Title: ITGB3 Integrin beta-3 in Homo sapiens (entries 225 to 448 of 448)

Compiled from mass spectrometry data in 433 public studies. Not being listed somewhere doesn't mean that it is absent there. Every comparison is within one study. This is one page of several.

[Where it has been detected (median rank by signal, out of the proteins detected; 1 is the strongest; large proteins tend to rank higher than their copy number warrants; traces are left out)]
• transplanted colon organoids: #4400 of 6700 (1 study)
• DAOY cells: #4500 of 7000 (1 study)
• U2OS cells: #4800 of 8000 (5 studies, 4300 to 6700)
• iPSC-derived cardiomyocytes: #4400 of 6500 (1 study)
• TIG-3 cells: #4500 of 6700 (1 study)
• pancreatic tumor: #4800 of 7600 (1 study)
• pancreatic neuroendocrine neoplasm: #4600 of 7000 (1 study)
• Hep3B2.1-7 cells: #4600 of 6600 (1 study)
• 1BR3-hTERT cells: #4800 of 7400 (1 study)
• Huh7 cells: #6100 of 11000 (1 study)
• BT-549 cells: #5200 of 7500 (1 study)
• prefrontal cortex: #5800 of 8500 (1 study)
• COR-L24 cells: #5900 of 8500 (1 study)
• embryoid bodies: #6100 of 9000 (1 study)
• embryonic stem cells: #6100 of 9000 (1 study)
• MDA-MB-468 cells: #7200 of 11000 (1 study)
• HCT116 cells: #7300 of 11000 (1 study)
• 1321N1 cells: #7500 of 11000 (1 study)

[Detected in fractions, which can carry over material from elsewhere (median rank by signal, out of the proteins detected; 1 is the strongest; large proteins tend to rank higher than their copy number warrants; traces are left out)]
• platelets, extracellular vesicles: #7 of 570 (2 studies, 6 to 8)
• platelets, secretome: #22 of 1900 (1 study)
• A3.01 cells, extracellular vesicles: #20 of 770 (1 study)
• HF-TERT fibroblasts, cell surface (Homo sapiens with human cytomegalovirus): #32 of 1700 (1 study)
• HIPEC cells, extracellular vesicles: #67 of 2200 (1 study)
• MDA-MB-231 cells, extracellular vesicles: #64 of 2000 (3 studies, 25 to 330)
• placental mesenchymal stromal cells, extracellular vesicles: #46 of 880 (1 study)
• HIPEC cells, extracellular vesicles (Homo sapiens with Human betaherpesvirus 5): #76 of 2300 (1 study)
• kidney organoids, cell surface: #31 of 350 (1 study)
• CD138+ myeloma plasma cells, cell surface: #38 of 510 (1 study)
• HFFF-TERT fibroblasts, cell surface: #74 of 1900 (2 studies, 65 to 83)
• hemodialysis filter membrane eluate, eluate: #59 of 1000 (1 study)
• blood plasma, extracellular vesicles: #57 of 820 (12 studies, middle half 43 to 88)
• MIHA cells, extracellular vesicles: #92 of 1800 (1 study)
• plasma cells, cell surface: #130 of 3500 (1 study)
• PANC-1 cells, extracellular vesicles: #110 of 2500 (1 study)
• C91/PL cells, virions (Homo sapiens with Human T-lymphotropic virus 1): #130 of 2100 (1 study)
• podocytes, integrin adhesion complexes: #47 of 280 (1 study)
• leukocyte- and platelet-rich fibrin, culture medium: #89 of 900 (1 study)
• bone marrow, extracellular vesicles: #97 of 950 (1 study)
• ARPE-19 cells, extracellular vesicles: #140 of 1700 (1 study)
• blood plasma, extracellular vesicles (Homo sapiens with Mycobacterium tuberculosis): #39 of 140 (1 study)
• 786-O cells, extracellular vesicles: #99 of 690 (1 study)
• medulloblastoma cell lines, extracellular vesicles: #51 of 180 (1 study)
• MCF7 cells, extracellular vesicles: #99 of 640 (2 studies, 43 to 160)
• pancreatic stellate cells, cell surface: #170 of 1800 (1 study)
• SupT1 cells, virions (Homo sapiens with Human immunodeficiency virus 1): #81 of 370 (1 study)
• LAPC-4 cells, extracellular vesicles: #340 of 5600 (1 study)
• trophectoderm stem cells, extracellular vesicles: #230 of 2300 (1 study)
• trophectoderm stem cells, cell surface: #160 of 1000 (1 study)
• carotid atherosclerotic plaque, extracellular vesicles: #160 of 980 (2 studies)
• breast adipose tissue, extracellular vesicles: #260 of 2300 (1 study)
• iPSC-derived astrocytes, extracellular vesicles: #330 of 3600 (1 study)
• aortic valve, extracellular vesicles: #170 of 900 (1 study)
• K562 cells, extracellular vesicles: #250 of 1700 (2 studies, 110 to 380)
• HUVEC, extracellular matrix deposit: #260 of 1700 (1 study)
• CD4+ T cells, extracellular vesicles: #240 of 1000 (1 study)
• adipocytes, extracellular vesicles: #240 of 920 (1 study)
• iPSC-derived astrocytes, extracellular vesicles (Homo sapiens with JC polyomavirus): #490 of 3600 (1 study)
• glioma cells, extracellular vesicles: #260 of 980 (1 study)
• blood plasma, depleted of abundant proteins: #360 of 1900 (4 studies, 40 to 410)
• metastatic melanoma tissue, extracellular vesicles: #680 of 6000 (1 study)
• appendix, lysosome-enriched fraction: #410 of 2100 (1 study)
• cardiac progenitor cells, extracellular vesicles: #290 of 1100 (1 study)
• glomerulus, cellular fraction: #430 of 2300 (1 study)
• pancreatic cancer cell lines, cell surface: #700 of 3600 (1 study)
• umbilical vein endothelial cells, mitochondria: #650 of 2900 (1 study)
• ascites, extracellular vesicles: #660 of 2900 (1 study)
• glioblastoma cells, mitochondria-associated membranes: #1100 of 7500 (1 study)
• white matter, extracellular vesicles: #850 of 3500 (1 study)
• neuroblastoma xenograft, plasma membrane: #1000 of 4400 (1 study)
• fibroblasts, organelles (Homo sapiens with Murine respirovirus): #1600 of 6700 (1 study)
• fibroblasts, organelles: #1600 of 6700 (1 study)
• engineered vascular tissue, soluble extract: #2000 of 8100 (1 study)

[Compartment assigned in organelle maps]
• plasma membrane: MRC-5 cells, HFFF2 cells, fibroblasts, U2OS cells, SGBS preadipocytes, A549 cells

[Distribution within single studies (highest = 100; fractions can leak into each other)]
• kidney cancer cell lines 100, skin cancer cell lines 85, thyroid cancer cells 49, central nervous system cancer cell lines 42, down to esophagus cancer cell lines 6
• HBMEC/ciB cells plasma membrane 100, HBMEC/ciB cells crude membranes 57, hCMEC/D3 cells plasma membrane 50, hCMEC/D3 cells crude membranes 28
• HCC1143 cells 100, CAL-51 cells 99, MDA-MB-157 cells 34, HCC38 cells 24, down to MCF7 cells 18
• MDA-MB-231 cells 100, BT-549 cells 59, HCC2157 cells 49, MDA-MB-468 cells 49, down to MDA-MB-453 cells 38
• liver sinusoidal endothelial cells 100, hepatic stellate cells 38, Kupffer cells 14
• foreskin fibroblasts 100, induced pluripotent stem cells 10, embryoid bodies 7
• foreskin fibroblasts 100, embryoid bodies 33, embryonic stem cells 25
• foreskin fibroblasts 100, embryoid bodies 16, embryonic stem cells 13
• Caki-2 cells 100, A-498 cells 99, ECRF24 cells 19, Caki-1 cells 11, down to ACHN cells 6
• EBV B lymphoblastoid cells cell surface 100, RS4;11 cells cell surface 36
• HEL92.1.7 cells 100, KG-1a cells 13, SET-2 cells 10, SD-1 cells 4, down to Kasumi-1 cells 1
• SH-4 cells 100, SK-MEL-1 cells 36, A375 cells 32, RPMI-7951 cells 17, down to G-361 cells 3
• HUVEC 100, iPSC-derived endothelial cells 23
• fractions of trophectoderm stem cells: extracellular vesicles 100, nanovesicles 16, whole 10
• stromal vascular fraction 100, white adipose tissue 68, adipocytes 12
• SNU-387 cells 100, SNU-182 cells 42, HLE cells 23, HLF cells 20, down to Hep3B cells 3
• SK-MEL-2 cells 100, LPS141 cells 91, NCI-H1975 cells 11, SK-MEL-147 cells 7, down to K562 cells 4
• fractions of MDA-MB-231 cells: small extracellular vesicles 100, large extracellular vesicles 77, motile vesicles 71, blebbisomes 25

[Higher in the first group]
• human 1BR3-hTERT immortalized fibroblasts; 6 Gy irradiation (48 h) vs untreated, in PBRM1 knockout cells: 1.4× (n=2)
• differentiated polarized monolayers of human ARPE-19 cells; LPS (24 h) vs untreated: 1.3× (n=3)
• blood plasma fractions of elderly patients after depletion of abundant proteins; activated platelet-rich plasma vs platelet-poor plasma: 210× (n=32)
• plasma-derived extracellular vesicles from patients with visceral leishmaniasis; 1 month after liposomal amphotericin B treatment vs active disease before treatment: 3.7× (n=3, technical repeats)
• plasma-derived extracellular vesicles from patients with visceral leishmaniasis; 3 months after liposomal amphotericin B treatment vs active disease before treatment: 3.8× (n=3, technical repeats)
• human carotid artery tissue; complicated lesion vs atheromatous plaque: 10× (n=5)
• human carotid artery tissue; complicated lesion vs healthy artery: quantified only in Complicated lesion (n=5)
• human carotid artery tissue; complicated lesion vs atheromatous plaque: quantified only in Complicated lesion (n=5)
• colon mucosa from surgical resections of humans; inflamed Crohn's disease vs non-IBD control: 2.1× (n=8)
• cultured human cells (FamC set); Torin plus CK2 inhibitor vs Torin alone: 2.4× (n=4)
• cultured human cells (FamB set); Torin vs DMSO: 2.5× (n=4)
• human Daoy medulloblastoma cells; LIN28B siRNA vs non-targeting control siRNA: 1.8× (n=3)
• extracellular matrix purified from cultured human dermal fibroblasts with inducible shRNA, treated with sorbitol; doxycycline-induced anti-PRSS35 shRNA vs anti-PRSS35 shRNA without doxycycline (DMSO): 1.8× (n=3)
• normal human dermal fibroblasts cultured in vitro; conversion into adipocyte-like cells vs non-converted fibroblasts: 2.4× (n=6)
• human gingival fibroblasts cultured in vitro; HSV-1 infection 36 h vs 0 h: 2.1× (n=3)
• human gingival fibroblasts cultured in vitro; HSV-1 infection 48 h vs 0 h: 2.1× (n=3)
• human gingival fibroblasts cultured in vitro; HSV-1 infection 72 h vs 0 h: 2.3× (n=3)
• patient-derived GNS166 glioma stem cells cultured as adherent neural stem cell cultures; 5 µM FRB44 vs untreated: 2.2× (n=4)
• patient-derived GNS166 glioma stem cells cultured as adherent neural stem cell cultures; 5 µM FRB56 vs untreated: 1.6× (n=4)
• human HCC827 lung adenocarcinoma cells; gefitinib-resistant HCC827/GR vs parental HCC827: 2.9× (n=3)
• human HEK293 cells; ATP5F1B knockout vs wild type: quantified only in ATP5F1B KO (n=3)
• human HEK293 wild-type cells; hypoxia (1% O2, 1 week) vs normoxia (21% O2): 4.5× (n=3)
• human HMC3 microglial cells; Torin2 (24 h) vs DMSO: 1.6× (n=3)
• human Huh7 hepatoma cells; 10 mM FAC vs untreated: 1.6× (n=4)
• human Huh7 hepatoma cells; 10 mM FAC with copper vs untreated: 2× (n=4)
• NP-40-insoluble fraction of human IMR90 lung fibroblasts; replicative senescent vs proliferative: 2.1× (n=4)
• NP-40-soluble fraction of human IMR90 lung fibroblasts; replicative senescent vs proliferative: 1.6× (n=4)
• NP-40-soluble fraction of human IMR90 lung fibroblasts; replicative senescent vs proliferative, both ATP-supplemented: 1.9× (n=4)
• total lysate of human IMR90 lung fibroblasts; replicative senescent vs proliferative: 1.9× (n=4)
• decellularized extracellular matrix deposited by iPSC-derived cardiac fibroblasts; pro-fibrotic conditions (no bFGF, higher seeding density) vs control (bFGF): 4.1× (n=3)
• human iPSC-derived cardiomyocytes; day 60 vs day 5 of maturation, wild type: 16× (n=3)
• human iPSC-derived cardiomyocytes; day 60 vs day 5 of maturation, cTnC D65A mutant: 10× (n=3)
• human iPSC-derived endothelial cells vs human induced pluripotent stem cells; iPSC-derived endothelial cells (day 21) vs undifferentiated iPSCs: quantified only in iEC (n=3)
• human induced pluripotent stem cells differentiated into keratinocytes in culture; day 17 of differentiation vs day 0: quantified only in Day 17 (n=5)
• human iPSC-derived macrophages (KOLF2 line) differentiated in culture; LPS (24 h) vs unstimulated: 2.6× (n=3)
• human K029A melanoma cells; pitavastatin (24 h) vs DMSO, in BRAF-inhibitor resistant cells: 1.7× (n=3)
• human K029A melanoma cells; chronic BRAF-inhibitor resistant vs parental, both DMSO-treated: 11× (n=3)
• chronically BRAF-inhibitor adapted human K029A melanoma cells; pitavastatin (24 h) vs DMSO, in LacZ-expressing cells: 1.4× (n=3)
• human K562 chronic myeloid leukemia cells and their imatinib-resistant derivative ImR; imatinib-resistant ImR vs parental K562, both drug-free: 2.6× (n=4)
• iPSC-derived human kidney organoids, cellular fraction; day 18 vs day 14 of differentiation: quantified only in day 18 (n=3)
• membrane proteins from human lung adenocarcinoma cell lines; CL1-5 cell line vs CL1-0 cell line: quantified only in CL1-5 (n=3)
• human MDA-MB-231 breast cancer cells; palbociclib (7 days) vs DMSO, in serum-containing medium: 1.4× (n=2)
• human MDA-MB-231 breast cancer cells; palbociclib (7 days) vs DMSO, serum-free medium for the last 24 h: 1.3× (n=3)
• human MEG-01 megakaryoblastic cells; wild-type FLI1 overexpression vs empty vector: 1.7× (n=4)
• in vitro polarized macrophages derived from blood monocytes of healthy donors; M1 polarization (LPS + IFN-gamma) vs M2 polarization (IL-4 + IL-13): 8.7× (n=3)
• human MP41 uveal melanoma cells expressing Cas9 with a doxycycline-inducible CDS2 sgRNA; doxycycline-induced CDS2 knockout vs DMSO vehicle: 1.6× (n=3)
• human NCI-H1975 lung carcinoma cells; TGF-beta (24 h) vs unstimulated: quantified only in H1975 TGF-beta (n=3)
• human OVCAR3 ovarian cancer cells; wheldone (1 µM, 24 h) vs DMSO: 1.9× (n=3)
• human PANC-1 pancreatic cancer cells; RMC-7977 (168 h) vs DMSO: 2.1× (n=3)
• human RPE1 cells arrested in G1 with palbociclib; palbociclib 6 days vs 2 days: 2.4× (n=3)
• human RPE1 cells arrested in G1 with palbociclib; enlarged cells vs contact-inhibited cells, both in palbociclib for 6 days: 2× (n=3)
• in vitro differentiated human SGBS adipocytes; 10 µM TBBPA vs DMSO (8 days): 2.2× (n=4)
• in vitro differentiated human SGBS adipocytes; 10 µM TCBPA vs DMSO (8 days): 1.8× (n=4)
• human SH-SY5Y neuroblastoma cells; FT671 vs DMSO, undifferentiated: 6.4× (n=3)
• human SH-SY5Y neuroblastoma cells; differentiation for 10 days vs undifferentiated, wild type: 5.8× (n=3)
• skin biopsies of human volunteers; skin incision vs contralateral non-incised skin: 1.9× (n=21)
• full-thickness skin biopsies from leg wounds of healthy older adults; 2 days after wounding vs 1 day after wounding: 4× (n=14)
• PMA-differentiated human THP-1 macrophages vs human THP-1 cells; PMA-differentiated M0 macrophages vs undifferentiated THP-1 monocytes: quantified only in M0 (n=3)
• human U251 glioblastoma cells under continuous temozolomide treatment; temozolomide for 3 days vs untreated: 2.2× (n=5)
• human U251 glioblastoma cells under continuous temozolomide treatment; temozolomide for 6 days vs untreated: 3.2× (n=5)
• human U251 glioblastoma cells under continuous temozolomide treatment; temozolomide for 10 days vs untreated: 3.7× (n=5)
• human U251 glioblastoma cells under continuous temozolomide treatment; temozolomide for 13 days vs untreated: 2.2× (n=5)
• human U251 glioblastoma cells under continuous temozolomide treatment; temozolomide for 21 days vs untreated: 2.7× (n=5)
• human UM-Chor1 chordoma cells expressing Cas9; TBXT-inhibiting DARPin D4 vs control DARPin E3_5, both with non-targeting sgRNA: 1.9× (n=3)
• human UM-Chor1 chordoma cells expressing Cas9; TBXT-inhibiting DARPin D4 vs control DARPin E3_5, both with IGFBP3 knockout: 1.9× (n=3)
• tissue-engineered human veins; reconditioning with whole blood vs decellularized: 4.7× (n=15)
• human WI-38 fibroblast cells; aging vs control: 2.2×

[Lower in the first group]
• BRAF-inhibitor-resistant human A375R melanoma cells selected with PLX4032; CR-1-31-B (10 nM, 36 h) vs DMSO: 1.7× (n=4)
• adrenal gland tissue from children; adrenocortical tumour vs normal adrenal tissue: 3.7× (n=32)
• primary B cells isolated from human peripheral blood and cultured; EBV infection (14 days) vs uninfected: 3.2× (n=3)
• high-abundance-protein-depleted serum from adult humans; COVID-19 patients vs healthy controls: 1.4× (n=7)
• surgically resected breast tissue from patients with triple-negative breast cancer; triple-negative breast tumor vs matched adjacent non-tumor tissue: 2.5× (n=9)
• adipocytes differentiated in culture from stromal vascular fraction cells of human subcutaneous adipose tissue; rosiglitazone vs solvent control: 2× (n=7)
• embryoid bodies differentiated from human hi12 iPSCs vs human hi12 induced pluripotent stem cells; embryoid bodies vs iPSCs: 1.4× (n=3)
• human embryonic stem cell-derived skeletal muscle myotubes (GENEA016 line) differentiated in culture; follistatin vs untreated: 1.9× (n=3)
• human HT-1080 cells; NCGC-6782 (1 µM, 24 h) vs DMSO: 3.9× (n=4)
• human induced pluripotent stem cells 201B7 vs human dermal fibroblasts HDF1388 in culture; iPSC 201B7 vs parental dermal fibroblasts: quantified only in Fibroblasts (n=3)
• human K029A melanoma cells; pitavastatin plus GGPP vs pitavastatin alone, in BRAF-inhibitor resistant cells: 2.2× (n=3)
• kidney organoids differentiated from human induced pluripotent stem cells; day 34 vs day 22 of differentiation: 16× (n=3)
• liver tissue from patients with hepatocellular carcinoma; hepatocellular carcinoma tumor vs adjacent non-tumor tissue: 2.7× (n=124)
• immune cell-depleted cell pellets (tumor, hepatocyte and stromal cells) from liver tissue of patients with hepatocellular carcinoma; hepatocellular carcinoma tumor vs adjacent non-tumorous liver: 1.6× (n=29)
• monocyte-derived myeloid cells from healthy human blood donors vs monocytes from healthy human blood donors; M1 macrophages vs monocytes: 2.7× (n=3)
• human MCF7 breast cancer cells; long-term estrogen-deprived (LTED) vs parental, both serum-starved and unstimulated: 2× (n=3)
• human MCF7 breast cancer cells; tamoxifen-resistant (TAMR) vs parental, both serum-starved and unstimulated: 2.5× (n=3)
• human MDA-MB-231 triple-negative breast cancer cells; TR-57 (150 nM, 48 h) vs DMSO vehicle: 1.7× (n=11)
• primary human myotubes differentiated in culture from skeletal muscle myoblasts in serum-free medium; IGF1 supplementation vs none, day 5 of differentiation: 1.6× (n=4)
• primary human myotubes differentiated in culture from skeletal muscle myoblasts in serum-free medium; IGF1 supplementation vs none, day 9 of differentiation: 1.6× (n=4)
• primary human myotubes differentiated in culture from skeletal muscle myoblasts in serum-free medium; IGF1 supplementation vs none, day 10 of differentiation: 1.7× (n=4)
• primary human myotubes differentiated in culture from skeletal muscle myoblasts in serum-free medium; day 10 vs day 1 of differentiation, without IGF1: 1.8× (n=4)
• primary human myotubes differentiated in culture from skeletal muscle myoblasts in serum-free medium; day 10 vs day 1 of differentiation, with IGF1: 2.6× (n=4)
• human OMM2.5 uveal melanoma cells expressing Cas9 with a doxycycline-inducible CDS2 sgRNA; doxycycline-induced CDS2 knockout vs DMSO vehicle: 1.5× (n=3)
• human PSN1 pancreatic cancer cells; JNJ-64619178 plus indisulam (96 h) vs DMSO: 2.6× (n=8)
• human ReNcell neural stem cells differentiated into neurons; day 18 vs day 0 of neuronal induction, 2D culture: 2.2× (n=2)
• in vitro differentiated human SGBS adipocytes; 10 µM TBBPS vs DMSO (8 days): 1.5× (n=4)
• in vitro differentiated human SGBS adipocytes; 10 µM TCBPS vs DMSO (8 days): 1.9× (n=4)
• human SUM159 breast cancer cells; MZ1-resistant vs parental: 1.6× (n=4)
• human U251 glioblastoma cells; 1 µM L41 (72 h) vs untreated: 2.1× (n=3)
• human U251 glioblastoma cells; 10 µM L41 (72 h) vs untreated: 3× (n=3)

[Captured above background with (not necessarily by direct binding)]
• surface-biotinylated proteins from immortalized human astrocyte cell line; biotin-labelled surface pull-down vs no-biotin control: quantified only in Astro biotin (n=3)
• streptavidin pull-downs of surface proximity-biotinylated proteins from human BLM melanoma cells; anti-PD-L1 proximity biotinylation pull-down vs IgG1 isotype control: 3.4× (n=3)
• streptavidin pull-downs of cell-surface proximity-labelled human MEL562 melanoma cells; TLR7 probe vs IgG control: 7.5× (n=3)
• surface-biotinylated proteins from human NCH82 glioblastoma cells; biotin-labelled surface pull-down vs no-biotin control: quantified only in NCH82 biotin (n=3)
• biotin-neutravidin enrichments of photo-crosslinked, clicked proteins from human SJSA-1 osteosarcoma cells; probe PP-2 vs parent compound without probe: quantified only in probe (n=4)
• streptavidin pull-downs from human U87MG glioma cells; surface-biotinylated capture vs control capture, hypoxia: quantified only in Surface hypoxia (n=3)
• streptavidin pull-downs from human U87MG glioma cells; endocytosed biotinylated capture vs control capture, hypoxia: quantified only in Endocytosed hypoxia (n=3)

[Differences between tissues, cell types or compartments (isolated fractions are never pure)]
• Homo sapiens extracellular vesicles; adipocyte-fraction EVs vs stromal vascular fraction EVs: 1.5× higher (n=11)
• Homo sapiens; primary adipocytes vs stromal vascular fraction: 6.7× lower (n=7)
• Homo sapiens; blood outgrowth endothelial cells vs umbilical vein endothelial cells, both untreated: 3.1× higher (n=3)
• extracellular vesicles isolated by density gradient from postmortem brain tissue of individuals with Alzheimer's disease; density fraction 7 (mitochondria-enriched EVs) vs fraction 4 (endo-lysosomal-enriched EVs): 1.8× lower (n=8)
• Homo sapiens cardiac progenitor cells extracellular vesicles; P1 subpopulation vs unfractionated bulk sEVs: 2.6× higher (n=4)
• small extracellular vesicles from human cardiac progenitor cell cultures, SEC-separated; P1 vs P2 subpopulation: 2.7× higher (n=4)
• Homo sapiens CD4+ T cells; membrane/organelle fraction vs cytosol, resting cells: 1.9× higher (n=3)
• cortical brain tissue of healthy adult humans; isolated cerebral vessels vs bulk cortical tissue: 15× higher (n=4)
• Homo sapiens; fibroblasts vs iPSCs: 10× higher (n=3)
• Homo sapiens; foreskin fibroblasts vs H9 embryonic stem cells: 3.4× higher (n=3)
• Homo sapiens; foreskin fibroblasts vs HS980 embryonic stem cells: 7.3× higher (n=3)
• Homo sapiens HBMEC/ciB cells; plasma membrane vs crude membrane in HBMEC/ciB cells: 1.7× higher (n=3)
• Homo sapiens plasma membrane; HBMEC/ciB vs hCMEC/D3 plasma membrane: 2× higher (n=3)
• Homo sapiens hCMEC/D3 cells; plasma membrane vs crude membrane in hCMEC/D3 cells: 1.7× higher (n=3)
• Homo sapiens; immortalized HCMEC/D3 cells vs primary HBMVEC: 15× lower (n=3)
• Homo sapiens; hepatic stellate cells vs hepatocytes: quantified only in Stellate cells (n=3)
• Homo sapiens; HUVECs vs iPSCs: quantified only in HUVEC (n=3)
• extracellular vesicles from conditioned medium of human Jurkat cells; 30,000 g pellet vs 10,000 g pellet: 1.8× higher (n=3)
• extracellular vesicles from conditioned medium of human Jurkat cells; 100,000 g pellet vs 10,000 g pellet: 2.8× higher (n=3)
• Homo sapiens extracellular vesicles; MDA-MB-453 exosomes vs MCF7 exosomes: 4.1× lower (n=4)
• Homo sapiens cell surface; RS4;11 B-ALL cells vs EBV B lymphoblastoid cells: 2.4× lower (n=3)
• Homo sapiens; fibroblast-like synoviocytes vs mesenchymal stromal cells: 3.3× higher (n=5)
• Homo sapiens trophectoderm stem cells; extracellular vesicles vs whole cell lysate: 11× higher (n=6)

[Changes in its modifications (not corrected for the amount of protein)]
• T767 phosphorylation (P05106): washed blood platelets from healthy adult volunteers; CRP-XL (10 µg/ml, 5 min) vs resting: 1.4× higher (n=5)
• T779 phosphorylation (P05106): washed blood platelets from healthy adult volunteers; CRP-XL (10 µg/ml, 5 min) vs resting: 1.6× higher (n=5)
• T788 phosphorylation (P05106): washed blood platelets from healthy adult volunteers; CRP-XL (10 µg/ml, 5 min) vs resting: 1.3× higher (n=5)
• Y695 phosphotyrosine (P05106): washed blood platelets from healthy adult volunteers; CRP-XL (10 µg/ml, 5 min) vs resting: 1.8× lower (n=5)
• Y773 phosphotyrosine (P05106): washed blood platelets from healthy adult volunteers; CRP-XL (10 µg/ml, 5 min) vs resting: 1.4× lower (n=5)